Title: NLGN4X (Neuroligin-4, X-linked) in Homo sapiens [Q8N0W4]

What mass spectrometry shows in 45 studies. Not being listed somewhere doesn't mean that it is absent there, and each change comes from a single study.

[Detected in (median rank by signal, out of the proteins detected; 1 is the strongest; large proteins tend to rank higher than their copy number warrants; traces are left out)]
iPSC-derived cardiomyocyte differentiation culture  rank 1200 of 4400 (1 study)
induced pluripotent stem cells  rank 2200 of 7900 (10 studies, middle half 2000 to 3000)
iPSC-derived neurons  rank 2300 of 7500 (2 studies, 1300 to 3300)
hippocampal graft (Homo sapiens with Mus musculus)  rank 2400 of 7600 (1 study)
iPSC-derived cortical neurons  rank 2100 of 5500 (2 studies, 1400 to 2800)
iPS cells  rank 1900 of 4300 (3 studies, 1600 to 6900)
iPSC-derived cardiomyocytes  rank 3000 of 11000 (1 study)
iPSC-derived neural cells  rank 3700 of 8300 (1 study)
white matter  rank 3400 of 6900 (1 study)
cortical organoids  rank 2900 of 4900 (2 studies, 2800 to 3000)
prefrontal cortex  rank 3800 of 8500 (1 study)
A673 cells  rank 3300 of 6300 (1 study)
brain organoids (Homo sapiens with Oropouche virus)  rank 3100 of 5200 (1 study)
medulloblastoma  rank 3800 of 7200 (1 study)
iPSC-derived midbrain dopaminergic neurons  rank 3900 of 6800 (2 studies, 3600 to 4200)
cerebral organoids  rank 4100 of 7200 (2 studies, 4000 to 4300)
induced hepatocytes  rank 3800 of 5900 (1 study)
blastocyst  rank 3900 of 5800 (1 study)

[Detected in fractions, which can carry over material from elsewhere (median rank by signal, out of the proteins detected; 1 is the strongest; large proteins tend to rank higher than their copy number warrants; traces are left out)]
IMR-5 cells, plasma membrane  rank 730 of 4500 (1 study)
Ewing sarcoma xenograft tumors, plasma membrane (Homo sapiens with Mus musculus)  rank 490 of 1800 (1 study)
plasma cells, cell surface  rank 760 of 3500 (1 study)
neuroblastoma xenograft, plasma membrane  rank 920 of 4400 (1 study)
iPSC-derived astrocytes, extracellular vesicles (Homo sapiens with JC polyomavirus)  rank 880 of 3600 (1 study)
iPSC-derived astrocytes, extracellular vesicles  rank 890 of 3600 (1 study)
NGP cells, plasma membrane  rank 1400 of 5500 (1 study)

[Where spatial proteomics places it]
plasma membrane  iNeurons

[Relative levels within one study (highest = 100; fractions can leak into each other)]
bone cancer cell lines 100, pleura cancer cell lines 27, soft tissue cancer cell lines 22
MHH-CALL-2 cells 100, LC4-1 cells 90, Kasumi-9 cells 52, DND-41 cells 48, down to Jurkat cells 6
induced pluripotent stem cells 100, iPSC-derived endothelial cells 9

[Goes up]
14 days of differentiation (PBS) vs undifferentiated [human neural stem cells differentiated in culture for 14 days vs human neural stem cells in culture]: 2.7× (n=3)
iPSC 201B7 vs parental dermal fibroblasts [human induced pluripotent stem cells 201B7 vs human dermal fibroblasts HDF1388 in culture]: quantified only in iPSC (n=3)
day 9 of differentiation vs day 0 iPSCs [human Ff-I01 iPSCs differentiated into hepatocyte-like cells in 2D culture]: 1.5× (n=3)

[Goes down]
doxycycline-induced EWSR1-FLI1 knockdown vs untreated [human EW-22 Ewing sarcoma cells with doxycycline-inducible EWSR1-FLI1 shRNA]: 1.5× (n=3)
induced hepatocytes vs iPSCs, both control [induced hepatocytes differentiated from human iPSCs in culture vs human induced pluripotent stem cells]: 2.9× (n=5)
day 1 vs day 0 of neuronal differentiation [H9 human embryonic stem cells differentiating into induced neurons by NGN2 induction]: 3.8× (n=2)
day 2 vs day 0 of neuronal differentiation [H9 human embryonic stem cells differentiating into induced neurons by NGN2 induction]: 7.1× (n=2)
day 4 vs day 0 of neuronal differentiation [H9 human embryonic stem cells differentiating into induced neurons by NGN2 induction]: 7.1× (n=2)
day 6 vs day 0 of neuronal differentiation [H9 human embryonic stem cells differentiating into induced neurons by NGN2 induction]: 6.7× (n=2); this study has 3 more such comparisons
day 7 of neuronal induction vs undifferentiated iPSCs [human iPSC-derived cells carrying doxycycline-inducible NGN2, cultured feeder-free]: 1.6× (n=3)
TNFα and IL-1β stimulation (14 days) vs unstimulated [small extracellular vesicles from the supernatant of human iPSC-derived astrocytes]: 2.3× (n=5)
iPSC-derived endothelial cells (day 21) vs undifferentiated iPSCs [human iPSC-derived endothelial cells vs human induced pluripotent stem cells]: 11× (n=3)
day 17 of differentiation vs day 0 [human induced pluripotent stem cells differentiated into keratinocytes in culture]: 6.9× (n=5)
day 3 of neuronal differentiation vs undifferentiated iPSCs [human KOLF2.1J iPSCs differentiated into neurons in culture]: 5.8× (n=5)
day 7 of neuronal differentiation vs undifferentiated iPSCs [human KOLF2.1J iPSCs differentiated into neurons in culture]: 2× (n=5)
day 10 of neuronal differentiation vs undifferentiated iPSCs [human KOLF2.1J iPSCs differentiated into neurons in culture]: 1.8× (n=5)
day 13 of differentiation vs day 0 iPSCs [human Ff-I01 iPSCs differentiated into hepatocyte-like cells in 2D culture]: 1.4× (n=3)
day 17 of differentiation vs day 0 iPSCs [human Ff-I01 iPSCs differentiated into hepatocyte-like cells in 2D culture]: 4.1× (n=2)
day 21 of differentiation vs day 0 iPSCs [human Ff-I01 iPSCs differentiated into hepatocyte-like cells in 2D culture]: 4.9× (n=3)

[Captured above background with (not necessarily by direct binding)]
endocytosed biotinylated capture vs control capture, hypoxia [streptavidin pull-downs from patient-derived glioblastoma culture U3047MG]: quantified only in Endocytosed hypoxia (n=3)
surface-biotinylated capture vs control capture, hypoxia [streptavidin pull-downs from patient-derived glioblastoma culture U3017MG]: quantified only in Surface hypoxia (n=3)
endocytosed biotinylated capture vs control capture, hypoxia [streptavidin pull-downs from patient-derived glioblastoma culture U3017MG]: quantified only in Endocytosed hypoxia (n=3)

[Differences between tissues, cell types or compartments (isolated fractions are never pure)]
HUVECs vs iPSCs [Homo sapiens]: quantified only in iPSC (n=3)